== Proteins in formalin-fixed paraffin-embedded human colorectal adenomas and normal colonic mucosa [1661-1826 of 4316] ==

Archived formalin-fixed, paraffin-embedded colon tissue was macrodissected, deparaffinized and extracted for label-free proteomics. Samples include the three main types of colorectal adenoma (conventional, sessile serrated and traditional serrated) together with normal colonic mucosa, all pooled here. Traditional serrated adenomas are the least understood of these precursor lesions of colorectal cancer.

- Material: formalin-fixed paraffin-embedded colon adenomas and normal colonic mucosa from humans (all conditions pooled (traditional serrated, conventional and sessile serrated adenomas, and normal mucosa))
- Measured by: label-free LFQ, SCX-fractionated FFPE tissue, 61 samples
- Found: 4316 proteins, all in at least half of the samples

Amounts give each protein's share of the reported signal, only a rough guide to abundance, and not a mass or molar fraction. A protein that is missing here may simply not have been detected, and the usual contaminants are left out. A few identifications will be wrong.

{"rank": 1661, "symbol": "PPM1A", "accession": "P35813", "protein": "Protein phosphatase 1A", "share (ppm)": 45, "detected in": "61/61"}
{"rank": 1662, "symbol": "MCM2", "accession": "P49736", "protein": "DNA replication licensing factor MCM2", "share (ppm)": 45, "detected in": "61/61"}
{"rank": 1663, "symbol": "PC", "accession": "P11498", "protein": "Pyruvate carboxylase, mitochondrial", "share (ppm)": 45, "detected in": "61/61"}
{"rank": 1664, "symbol": "ACOT13", "accession": "Q9NPJ3", "protein": "Acyl-coenzyme A thioesterase 13", "share (ppm)": 45, "detected in": "60/61"}
{"rank": 1665, "symbol": "ATP2B4", "accession": "P23634", "protein": "Plasma membrane calcium-transporting ATPase 4", "share (ppm)": 45, "detected in": "61/61"}
{"rank": 1666, "symbol": "SEC23IP", "accession": "Q9Y6Y8", "protein": "SEC23-interacting protein", "share (ppm)": 45, "detected in": "61/61"}
{"rank": 1667, "symbol": "SHMT1", "accession": "D3DXC9", "protein": "Serine hydroxymethyltransferase", "share (ppm)": 45, "detected in": "61/61"}
{"rank": 1668, "symbol": "SLC25A20", "accession": "O43772", "protein": "Mitochondrial carnitine/acylcarnitine carrier protein", "share (ppm)": 45, "detected in": "61/61"}
{"rank": 1669, "symbol": "HMOX2", "accession": "P30519", "protein": "Heme oxygenase 2", "share (ppm)": 45, "detected in": "61/61"}
{"rank": 1670, "symbol": "BOLA2", "accession": "Q9H3K6", "protein": "BolA-like protein 2", "share (ppm)": 45, "detected in": "61/61"}
{"rank": 1671, "symbol": "ECPAS", "accession": "Q5VYK3", "protein": "Proteasome adapter and scaffold protein ECM29", "share (ppm)": 45, "detected in": "61/61"}
{"rank": 1672, "symbol": "NDUFA2", "accession": "O43678", "protein": "NADH dehydrogenase [ubiquinone] 1 alpha subcomplex subunit 2", "share (ppm)": 45, "detected in": "61/61"}
{"rank": 1673, "symbol": "CTSC", "accession": "P53634", "protein": "Dipeptidyl peptidase 1", "share (ppm)": 45, "detected in": "61/61"}
{"rank": 1674, "symbol": "SLC2A1", "accession": "P11166", "protein": "Solute carrier family 2, facilitated glucose transporter member 1", "share (ppm)": 45, "detected in": "61/61"}
{"rank": 1675, "symbol": "ERH", "accession": "P84090", "protein": "Enhancer of rudimentary homolog", "share (ppm)": 45, "detected in": "59/61"}
{"rank": 1676, "symbol": "MRPS27", "accession": "Q92552", "protein": "Small ribosomal subunit protein mS27", "share (ppm)": 44, "detected in": "61/61"}
{"rank": 1677, "symbol": "SSRP1", "accession": "Q08945", "protein": "FACT complex subunit SSRP1", "share (ppm)": 44, "detected in": "61/61"}
{"rank": 1678, "symbol": "VPS18", "accession": "Q9P253", "protein": "Vacuolar protein sorting-associated protein 18 homolog", "share (ppm)": 44, "detected in": "58/61"}
{"rank": 1679, "symbol": "PPP2CA", "accession": "P67775", "protein": "Serine/threonine-protein phosphatase 2A catalytic subunit alpha isoform", "share (ppm)": 44, "detected in": "61/61"}
{"rank": 1680, "symbol": "BDH2", "accession": "Q9BUT1", "protein": "Dehydrogenase/reductase SDR family member 6", "share (ppm)": 44, "detected in": "57/61"}
{"rank": 1681, "symbol": "CLUH", "accession": "O75153", "protein": "Clustered mitochondria protein homolog", "share (ppm)": 44, "detected in": "61/61"}
{"rank": 1682, "symbol": "PMPCA", "accession": "Q10713", "protein": "Mitochondrial-processing peptidase subunit alpha", "share (ppm)": 44, "detected in": "61/61"}
{"rank": 1683, "symbol": "POLR2B", "accession": "P30876", "protein": "DNA-directed RNA polymerase II subunit RPB2", "share (ppm)": 44, "detected in": "61/61"}
{"rank": 1684, "symbol": "TP53I3", "accession": "Q53FA7", "protein": "Quinone oxidoreductase PIG3", "share (ppm)": 44, "detected in": "61/61"}
{"rank": 1685, "symbol": "SUN2", "accession": "Q9UH99", "protein": "SUN domain-containing protein 2", "share (ppm)": 44, "detected in": "61/61"}
{"rank": 1686, "symbol": "TXNDC12", "accession": "O95881", "protein": "Thioredoxin domain-containing protein 12", "share (ppm)": 44, "detected in": "60/61"}
{"rank": 1687, "symbol": "EPB41L1", "accession": "A0A0C4DH22", "protein": "Erythrocyte membrane protein band 4.1 like 1", "share (ppm)": 44, "detected in": "61/61"}
{"rank": 1688, "symbol": "GLS", "accession": "O94925", "protein": "Glutaminase kidney isoform, mitochondrial", "share (ppm)": 44, "detected in": "61/61"}
{"rank": 1689, "symbol": "FERMT1", "accession": "Q9BQL6", "protein": "Fermitin family homolog 1", "share (ppm)": 44, "detected in": "61/61"}
{"rank": 1690, "symbol": "HNRNPH2", "accession": "P55795", "protein": "Heterogeneous nuclear ribonucleoprotein H2", "share (ppm)": 44, "detected in": "61/61"}
{"rank": 1691, "symbol": "RAVER1", "accession": "Q8IY67", "protein": "Ribonucleoprotein PTB-binding 1", "share (ppm)": 44, "detected in": "61/61"}
{"rank": 1692, "symbol": "COASY", "accession": "Q13057", "protein": "Bifunctional coenzyme A synthase", "share (ppm)": 44, "detected in": "61/61"}
{"rank": 1693, "symbol": "TMEM214", "accession": "Q6NUQ4", "protein": "Transmembrane protein 214", "share (ppm)": 44, "detected in": "61/61"}
{"rank": 1694, "symbol": "GGH", "accession": "Q92820", "protein": "Gamma-glutamyl hydrolase", "share (ppm)": 44, "detected in": "61/61"}
{"rank": 1695, "symbol": "FAM83H", "accession": "Q6ZRV2", "protein": "Protein FAM83H", "share (ppm)": 44, "detected in": "61/61"}
{"rank": 1696, "symbol": "PTCD1", "accession": "O75127", "protein": "Pentatricopeptide repeat-containing protein 1, mitochondrial", "share (ppm)": 44, "detected in": "58/61"}
{"rank": 1697, "symbol": "GDPD3", "accession": "Q7L5L3", "protein": "Lysophospholipase D GDPD3", "share (ppm)": 44, "detected in": "60/61"}
{"rank": 1698, "symbol": "NCAPG", "accession": "Q9BPX3", "protein": "Condensin complex subunit 3", "share (ppm)": 43, "detected in": "40/61"}
{"rank": 1699, "symbol": "ALDH16A1", "accession": "Q8IZ83", "protein": "Aldehyde dehydrogenase family 16 member A1", "share (ppm)": 43, "detected in": "61/61"}
{"rank": 1700, "symbol": "GLIPR2", "accession": "Q9H4G4", "protein": "Golgi-associated plant pathogenesis-related protein 1", "share (ppm)": 43, "detected in": "61/61"}
{"rank": 1701, "symbol": "MTREX", "accession": "P42285", "protein": "Exosome RNA helicase MTR4", "share (ppm)": 43, "detected in": "61/61"}
{"rank": 1702, "symbol": "CRK", "accession": "P46108", "protein": "Adapter molecule crk", "share (ppm)": 43, "detected in": "61/61"}
{"rank": 1703, "symbol": "MRPL3", "accession": "P09001", "protein": "Large ribosomal subunit protein uL3m", "share (ppm)": 43, "detected in": "50/61"}
{"rank": 1704, "symbol": "TJP3", "accession": "O95049", "protein": "Tight junction protein ZO-3", "share (ppm)": 43, "detected in": "61/61"}
{"rank": 1705, "symbol": "EXOC4", "accession": "Q96A65", "protein": "Exocyst complex component 4", "share (ppm)": 43, "detected in": "61/61"}
{"rank": 1706, "symbol": "RBM25", "accession": "P49756", "protein": "RNA-binding protein 25", "share (ppm)": 43, "detected in": "61/61"}
{"rank": 1707, "symbol": "PGM3", "accession": "O95394", "protein": "Phosphoacetylglucosamine mutase", "share (ppm)": 43, "detected in": "61/61"}
{"rank": 1708, "symbol": "DGLUCY", "accession": "Q7Z3D6", "protein": "D-glutamate cyclase, mitochondrial", "share (ppm)": 43, "detected in": "61/61"}
{"rank": 1709, "symbol": "COQ9", "accession": "O75208", "protein": "Ubiquinone biosynthesis protein COQ9, mitochondrial", "share (ppm)": 43, "detected in": "61/61"}
{"rank": 1710, "symbol": "RBM4", "accession": "Q9BWF3", "protein": "RNA-binding protein 4", "share (ppm)": 43, "detected in": "61/61"}
{"rank": 1711, "symbol": "HSD17B8", "accession": "Q92506", "protein": "(3R)-3-hydroxyacyl-CoA dehydrogenase", "share (ppm)": 43, "detected in": "59/61"}
{"rank": 1712, "symbol": "PTPN23", "accession": "Q9H3S7", "protein": "Tyrosine-protein phosphatase non-receptor type 23", "share (ppm)": 43, "detected in": "61/61"}
{"rank": 1713, "symbol": "QDPR", "accession": "P09417", "protein": "Dihydropteridine reductase", "share (ppm)": 43, "detected in": "61/61"}
{"rank": 1714, "symbol": "CYP51A1", "accession": "Q16850", "protein": "Lanosterol 14-alpha demethylase", "share (ppm)": 43, "detected in": "61/61"}
{"rank": 1715, "symbol": "PRKRA", "accession": "O75569", "protein": "Interferon-inducible double-stranded RNA-dependent protein kinase activator A", "share (ppm)": 43, "detected in": "61/61"}
{"rank": 1716, "symbol": "PLGRKT", "accession": "Q9HBL7", "protein": "Plasminogen receptor (KT)", "share (ppm)": 43, "detected in": "61/61"}
{"rank": 1717, "symbol": "PUS7", "accession": "Q96PZ0", "protein": "Pseudouridylate synthase 7 homolog", "share (ppm)": 43, "detected in": "60/61"}
{"rank": 1718, "symbol": "ACSL3", "accession": "O95573", "protein": "Fatty acid CoA ligase Acsl3", "share (ppm)": 43, "detected in": "61/61"}
{"rank": 1719, "symbol": "SHTN1", "accession": "A0MZ66", "protein": "Shootin-1", "share (ppm)": 43, "detected in": "61/61"}
{"rank": 1720, "symbol": "MRPL22", "accession": "Q9NWU5", "protein": "Large ribosomal subunit protein uL22m", "share (ppm)": 43, "detected in": "61/61"}
{"rank": 1721, "symbol": "ENO2", "accession": "P09104", "protein": "Gamma-enolase", "share (ppm)": 43, "detected in": "61/61"}
{"rank": 1722, "symbol": "MRPL43", "accession": "Q8N983", "protein": "Large ribosomal subunit protein mL43", "share (ppm)": 43, "detected in": "61/61"}
{"rank": 1723, "symbol": "LTB4DH", "accession": "A0A024R172", "protein": "", "share (ppm)": 43, "detected in": "61/61"}
{"rank": 1724, "symbol": "CNP", "accession": "P09543", "protein": "2',3'-cyclic-nucleotide 3'-phosphodiesterase", "share (ppm)": 43, "detected in": "60/61"}
{"rank": 1725, "symbol": "AHNAK2", "accession": "Q8IVF2", "protein": "Protein AHNAK2", "share (ppm)": 43, "detected in": "61/61"}
{"rank": 1726, "symbol": "RCC2", "accession": "Q9P258", "protein": "Protein RCC2", "share (ppm)": 42, "detected in": "61/61"}
{"rank": 1727, "symbol": "SMARCC2", "accession": "Q8TAQ2", "protein": "SWI/SNF complex subunit SMARCC2", "share (ppm)": 42, "detected in": "61/61"}
{"rank": 1728, "symbol": "FHIP2A", "accession": "Q5W0V3", "protein": "FHF complex subunit HOOK interacting protein 2A", "share (ppm)": 42, "detected in": "54/61"}
{"rank": 1729, "symbol": "ALDH5A1", "accession": "P51649", "protein": "Succinate-semialdehyde dehydrogenase, mitochondrial", "share (ppm)": 42, "detected in": "61/61"}
{"rank": 1730, "symbol": "FUBP3", "accession": "Q96I24", "protein": "Far upstream element-binding protein 3", "share (ppm)": 42, "detected in": "61/61"}
{"rank": 1731, "symbol": "MRRF", "accession": "Q96E11", "protein": "Ribosome-recycling factor, mitochondrial", "share (ppm)": 42, "detected in": "61/61"}
{"rank": 1732, "symbol": "CASP3", "accession": "P42574", "protein": "Caspase-3", "share (ppm)": 42, "detected in": "58/61"}
{"rank": 1733, "symbol": "REEP5", "accession": "Q00765", "protein": "Receptor expression-enhancing protein 5", "share (ppm)": 42, "detected in": "59/61"}
{"rank": 1734, "symbol": "SAMM50", "accession": "Q9Y512", "protein": "Sorting and assembly machinery component 50 homolog", "share (ppm)": 42, "detected in": "61/61"}
{"rank": 1735, "symbol": "PPP1R1B", "accession": "Q9UD71", "protein": "Protein phosphatase 1 regulatory subunit 1B", "share (ppm)": 42, "detected in": "61/61"}
{"rank": 1736, "symbol": "FABP2", "accession": "P12104", "protein": "Fatty acid-binding protein, intestinal", "share (ppm)": 42, "detected in": "59/61"}
{"rank": 1737, "symbol": "SLC16A1", "accession": "P53985", "protein": "Monocarboxylate transporter 1", "share (ppm)": 42, "detected in": "59/61"}
{"rank": 1738, "symbol": "ILVBL", "accession": "A1L0T0", "protein": "2-hydroxyacyl-CoA lyase 2", "share (ppm)": 42, "detected in": "61/61"}
{"rank": 1739, "symbol": "SAR1B", "accession": "Q9Y6B6", "protein": "Small COPII coat GTPase SAR1B", "share (ppm)": 42, "detected in": "61/61"}
{"rank": 1740, "symbol": "GSTM3", "accession": "P21266", "protein": "Glutathione S-transferase Mu 3", "share (ppm)": 42, "detected in": "59/61"}
{"rank": 1741, "symbol": "HPGD", "accession": "P15428", "protein": "15-hydroxyprostaglandin dehydrogenase [NAD(+)]", "share (ppm)": 42, "detected in": "59/61"}
{"rank": 1742, "symbol": "RAC2", "accession": "P15153", "protein": "Ras-related C3 botulinum toxin substrate 2", "share (ppm)": 41, "detected in": "60/61"}
{"rank": 1743, "symbol": "COA3", "accession": "Q9Y2R0", "protein": "Cytochrome c oxidase assembly factor 3 homolog, mitochondrial", "share (ppm)": 41, "detected in": "55/61"}
{"rank": 1744, "symbol": "TIMM13", "accession": "Q9Y5L4", "protein": "Mitochondrial import inner membrane translocase subunit Tim13", "share (ppm)": 41, "detected in": "61/61"}
{"rank": 1745, "symbol": "LANCL1", "accession": "O43813", "protein": "Glutathione S-transferase LANCL1", "share (ppm)": 41, "detected in": "61/61"}
{"rank": 1746, "symbol": "LAMB1", "accession": "P07942", "protein": "Laminin subunit beta-1", "share (ppm)": 41, "detected in": "61/61"}
{"rank": 1747, "symbol": "FAM3C", "accession": "Q92520", "protein": "Protein FAM3C", "share (ppm)": 41, "detected in": "61/61"}
{"rank": 1748, "symbol": "IDH3G", "accession": "P51553", "protein": "Isocitrate dehydrogenase [NAD] subunit gamma, mitochondrial", "share (ppm)": 41, "detected in": "61/61"}
{"rank": 1749, "symbol": "PRPSAP2", "accession": "O60256", "protein": "Phosphoribosyl pyrophosphate synthase-associated protein 2", "share (ppm)": 41, "detected in": "61/61"}
{"rank": 1750, "symbol": "GOLGA2", "accession": "Q08379", "protein": "Golgin subfamily A member 2", "share (ppm)": 41, "detected in": "61/61"}
{"rank": 1751, "symbol": "ATP6V1H", "accession": "Q9UI12", "protein": "V-type proton ATPase subunit H", "share (ppm)": 41, "detected in": "61/61"}
{"rank": 1752, "symbol": "HIP1R", "accession": "O75146", "protein": "Huntingtin-interacting protein 1-related protein", "share (ppm)": 41, "detected in": "61/61"}
{"rank": 1753, "symbol": "CIRBP", "accession": "Q14011", "protein": "Cold-inducible RNA-binding protein", "share (ppm)": 41, "detected in": "61/61"}
{"rank": 1754, "symbol": "B3KW79", "accession": "B3KW79", "protein": "Carboxypeptidase", "share (ppm)": 41, "detected in": "61/61"}
{"rank": 1755, "symbol": "CLPP", "accession": "Q16740", "protein": "ATP-dependent Clp protease proteolytic subunit, mitochondrial", "share (ppm)": 40, "detected in": "61/61"}
{"rank": 1756, "symbol": "EPS15L1", "accession": "Q9UBC2", "protein": "Epidermal growth factor receptor substrate 15-like 1", "share (ppm)": 40, "detected in": "61/61"}
{"rank": 1757, "symbol": "SPTLC2", "accession": "O15270", "protein": "Serine palmitoyltransferase 2", "share (ppm)": 40, "detected in": "61/61"}
{"rank": 1758, "symbol": "COG5", "accession": "Q9UP83", "protein": "Conserved oligomeric Golgi complex subunit 5", "share (ppm)": 40, "detected in": "61/61"}
{"rank": 1759, "symbol": "NDUFS8", "accession": "O00217", "protein": "NADH dehydrogenase [ubiquinone] iron-sulfur protein 8, mitochondrial", "share (ppm)": 40, "detected in": "61/61"}
{"rank": 1760, "symbol": "BLVRA", "accession": "P53004", "protein": "Biliverdin reductase A", "share (ppm)": 40, "detected in": "60/61"}
{"rank": 1761, "symbol": "MUC13", "accession": "Q9H3R2", "protein": "Mucin-13", "share (ppm)": 40, "detected in": "61/61"}
{"rank": 1762, "symbol": "COPZ1", "accession": "P61923", "protein": "Coatomer subunit zeta-1", "share (ppm)": 40, "detected in": "61/61"}
{"rank": 1763, "symbol": "HMOX1", "accession": "P09601", "protein": "Heme oxygenase 1", "share (ppm)": 40, "detected in": "61/61"}
{"rank": 1764, "symbol": "XRN2", "accession": "Q9H0D6", "protein": "5'-3' exoribonuclease 2", "share (ppm)": 40, "detected in": "61/61"}
{"rank": 1765, "symbol": "TACC2", "accession": "B2RWP4", "protein": "TACC2 protein", "share (ppm)": 40, "detected in": "60/61"}
{"rank": 1766, "symbol": "NAXE", "accession": "Q8NCW5", "protein": "NAD(P)H-hydrate epimerase", "share (ppm)": 40, "detected in": "61/61"}
{"rank": 1767, "symbol": "RO60", "accession": "P10155", "protein": "RNA-binding protein RO60", "share (ppm)": 40, "detected in": "61/61"}
{"rank": 1768, "symbol": "GALNT4", "accession": "Q8N4A0", "protein": "Polypeptide N-acetylgalactosaminyltransferase 4", "share (ppm)": 40, "detected in": "61/61"}
{"rank": 1769, "symbol": "PRPF40A", "accession": "O75400", "protein": "Pre-mRNA-processing factor 40 homolog A", "share (ppm)": 40, "detected in": "61/61"}
{"rank": 1770, "symbol": "GBF1", "accession": "Q92538", "protein": "Golgi-specific brefeldin A-resistance guanine nucleotide exchange factor 1", "share (ppm)": 40, "detected in": "61/61"}
{"rank": 1771, "symbol": "ARFGEF1", "accession": "Q9Y6D6", "protein": "Brefeldin A-inhibited guanine nucleotide-exchange protein 1", "share (ppm)": 40, "detected in": "61/61"}
{"rank": 1772, "symbol": "DARS2", "accession": "Q6PI48", "protein": "Aspartate--tRNA ligase, mitochondrial", "share (ppm)": 40, "detected in": "61/61"}
{"rank": 1773, "symbol": "CCDC6", "accession": "Q16204", "protein": "Coiled-coil domain-containing protein 6", "share (ppm)": 40, "detected in": "61/61"}
{"rank": 1774, "symbol": "FBLN1", "accession": "P23142", "protein": "Fibulin-1", "share (ppm)": 39, "detected in": "61/61"}
{"rank": 1775, "symbol": "UBE2D3", "accession": "P61077", "protein": "Ubiquitin-conjugating enzyme E2 D3", "share (ppm)": 39, "detected in": "47/61"}
{"rank": 1776, "symbol": "FRYL", "accession": "O94915", "protein": "Protein furry homolog-like", "share (ppm)": 39, "detected in": "61/61"}
{"rank": 1777, "symbol": "GCA", "accession": "P28676", "protein": "Grancalcin", "share (ppm)": 39, "detected in": "60/61"}
{"rank": 1778, "symbol": "TAP2", "accession": "Q03519", "protein": "Antigen peptide transporter 2", "share (ppm)": 39, "detected in": "61/61"}
{"rank": 1779, "symbol": "ZZEF1", "accession": "O43149", "protein": "Zinc finger ZZ-type and EF-hand domain-containing protein 1", "share (ppm)": 39, "detected in": "61/61"}
{"rank": 1780, "symbol": "ABLIM1", "accession": "O14639", "protein": "Actin-binding LIM protein 1", "share (ppm)": 39, "detected in": "61/61"}
{"rank": 1781, "symbol": "SEC63", "accession": "Q9UGP8", "protein": "Translocation protein SEC63 homolog", "share (ppm)": 39, "detected in": "60/61"}
{"rank": 1782, "symbol": "SNX9", "accession": "Q9Y5X1", "protein": "Sorting nexin-9", "share (ppm)": 39, "detected in": "61/61"}
{"rank": 1783, "symbol": "OCIAD1", "accession": "Q9NX40", "protein": "OCIA domain-containing protein 1", "share (ppm)": 39, "detected in": "61/61"}
{"rank": 1784, "symbol": "PITPNB", "accession": "P48739", "protein": "Phosphatidylinositol transfer protein beta isoform", "share (ppm)": 39, "detected in": "61/61"}
{"rank": 1785, "symbol": "SGPL1", "accession": "O95470", "protein": "Sphingosine-1-phosphate lyase 1", "share (ppm)": 39, "detected in": "61/61"}
{"rank": 1786, "symbol": "DUT", "accession": "P33316", "protein": "Deoxyuridine 5'-triphosphate nucleotidohydrolase, mitochondrial", "share (ppm)": 39, "detected in": "61/61"}
{"rank": 1787, "symbol": "MCM4", "accession": "P33991", "protein": "DNA replication licensing factor MCM4", "share (ppm)": 39, "detected in": "61/61"}
{"rank": 1788, "symbol": "EPS15", "accession": "P42566", "protein": "Epidermal growth factor receptor substrate 15", "share (ppm)": 39, "detected in": "61/61"}
{"rank": 1789, "symbol": "NUP107", "accession": "P57740", "protein": "Nuclear pore complex protein Nup107", "share (ppm)": 39, "detected in": "61/61"}
{"rank": 1790, "symbol": "SARS2", "accession": "Q9NP81", "protein": "Serine--tRNA ligase, mitochondrial", "share (ppm)": 39, "detected in": "60/61"}
{"rank": 1791, "symbol": "RAD23A", "accession": "P54725", "protein": "UV excision repair protein RAD23 homolog A", "share (ppm)": 39, "detected in": "60/61"}
{"rank": 1792, "symbol": "SEC24D", "accession": "O94855", "protein": "Protein transport protein Sec24D", "share (ppm)": 39, "detected in": "61/61"}
{"rank": 1793, "symbol": "TRIP10", "accession": "Q15642", "protein": "Cdc42-interacting protein 4", "share (ppm)": 39, "detected in": "61/61"}
{"rank": 1794, "symbol": "NME3", "accession": "Q13232", "protein": "Nucleoside diphosphate kinase 3", "share (ppm)": 39, "detected in": "61/61"}
{"rank": 1795, "symbol": "LMOD1", "accession": "P29536", "protein": "Leiomodin-1", "share (ppm)": 39, "detected in": "61/61"}
{"rank": 1796, "symbol": "ACSS1", "accession": "Q9NUB1", "protein": "Acetyl-coenzyme A synthetase 2-like, mitochondrial", "share (ppm)": 39, "detected in": "61/61"}
{"rank": 1797, "symbol": "OLFM4", "accession": "Q6UX06", "protein": "Olfactomedin-4", "share (ppm)": 39, "detected in": "60/61"}
{"rank": 1798, "symbol": "LNPK", "accession": "Q9C0E8", "protein": "Endoplasmic reticulum junction formation protein lunapark", "share (ppm)": 38, "detected in": "61/61"}
{"rank": 1799, "symbol": "EIF3K", "accession": "Q9UBQ5", "protein": "Eukaryotic translation initiation factor 3 subunit K", "share (ppm)": 38, "detected in": "61/61"}
{"rank": 1800, "symbol": "NUP210", "accession": "Q8TEM1", "protein": "Nuclear pore membrane glycoprotein 210", "share (ppm)": 38, "detected in": "60/61"}
{"rank": 1801, "symbol": "RABGGTA", "accession": "Q92696", "protein": "Geranylgeranyl transferase type-2 subunit alpha", "share (ppm)": 38, "detected in": "61/61"}
{"rank": 1802, "symbol": "CIAPIN1", "accession": "Q6FI81", "protein": "Anamorsin", "share (ppm)": 38, "detected in": "61/61"}
{"rank": 1803, "symbol": "LSM6", "accession": "P62312", "protein": "U6 snRNA-associated Sm-like protein LSm6", "share (ppm)": 38, "detected in": "59/61"}
{"rank": 1804, "symbol": "MICAL1", "accession": "Q8TDZ2", "protein": "[F-actin]-monooxygenase MICAL1", "share (ppm)": 38, "detected in": "61/61"}
{"rank": 1805, "symbol": "SRRM1", "accession": "Q8IYB3", "protein": "Serine/arginine repetitive matrix protein 1", "share (ppm)": 38, "detected in": "61/61"}
{"rank": 1806, "symbol": "ADSL", "accession": "P30566", "protein": "Adenylosuccinate lyase", "share (ppm)": 38, "detected in": "61/61"}
{"rank": 1807, "symbol": "CC2D1A", "accession": "Q6P1N0", "protein": "Coiled-coil and C2 domain-containing protein 1A", "share (ppm)": 38, "detected in": "61/61"}
{"rank": 1808, "symbol": "RAB21", "accession": "Q9UL25", "protein": "Ras-related protein Rab-21", "share (ppm)": 38, "detected in": "61/61"}
{"rank": 1809, "symbol": "SMARCA4", "accession": "P51532", "protein": "SWI/SNF-related matrix-associated actin-dependent regulator of chromatin subfamily A member 4", "share (ppm)": 38, "detected in": "61/61"}
{"rank": 1810, "symbol": "PAWR", "accession": "Q96IZ0", "protein": "PRKC apoptosis WT1 regulator protein", "share (ppm)": 38, "detected in": "61/61"}
{"rank": 1811, "symbol": "CUTA", "accession": "O60888", "protein": "Protein CutA", "share (ppm)": 38, "detected in": "60/61"}
{"rank": 1812, "symbol": "SLC67A1", "accession": "Q96BI1", "protein": "Solute carrier family 67 member A1", "share (ppm)": 38, "detected in": "57/61"}
{"rank": 1813, "symbol": "DYNC1LI1", "accession": "Q9Y6G9", "protein": "Cytoplasmic dynein 1 light intermediate chain 1", "share (ppm)": 37, "detected in": "61/61"}
{"rank": 1814, "symbol": "USH1C", "accession": "Q9Y6N9", "protein": "Harmonin", "share (ppm)": 37, "detected in": "61/61"}
{"rank": 1815, "symbol": "ATP2B1", "accession": "P20020", "protein": "Plasma membrane calcium-transporting ATPase 1", "share (ppm)": 37, "detected in": "61/61"}
{"rank": 1816, "symbol": "SMU1", "accession": "Q2TAY7", "protein": "WD40 repeat-containing protein SMU1", "share (ppm)": 37, "detected in": "61/61"}
{"rank": 1817, "symbol": "GALNT5", "accession": "Q7Z7M9", "protein": "Polypeptide N-acetylgalactosaminyltransferase 5", "share (ppm)": 37, "detected in": "60/61"}
{"rank": 1818, "symbol": "VTA1", "accession": "Q9NP79", "protein": "Vacuolar protein sorting-associated protein VTA1 homolog", "share (ppm)": 37, "detected in": "60/61"}
{"rank": 1819, "symbol": "COQ8A", "accession": "Q8NI60", "protein": "Atypical kinase COQ8A, mitochondrial", "share (ppm)": 37, "detected in": "60/61"}
{"rank": 1820, "symbol": "PAK1", "accession": "Q13153", "protein": "Serine/threonine-protein kinase PAK 1", "share (ppm)": 37, "detected in": "61/61"}
{"rank": 1821, "symbol": "MGST1", "accession": "P10620", "protein": "Microsomal glutathione S-transferase 1", "share (ppm)": 37, "detected in": "56/61"}
{"rank": 1822, "symbol": "SEC11A", "accession": "P67812", "protein": "Signal peptidase complex catalytic subunit SEC11A", "share (ppm)": 37, "detected in": "54/61"}
{"rank": 1823, "symbol": "DPP7", "accession": "Q9UHL4", "protein": "Dipeptidyl peptidase 2", "share (ppm)": 37, "detected in": "61/61"}
{"rank": 1824, "symbol": "NOP2", "accession": "P46087", "protein": "28S rRNA (cytosine(4447)-C(5))-methyltransferase", "share (ppm)": 37, "detected in": "60/61"}
{"rank": 1825, "symbol": "DNAJA2", "accession": "O60884", "protein": "DnaJ homolog subfamily A member 2", "share (ppm)": 37, "detected in": "61/61"}
{"rank": 1826, "symbol": "NIPSNAP3A", "accession": "Q9UFN0", "protein": "Protein NipSnap homolog 3A", "share (ppm)": 37, "detected in": "61/61"}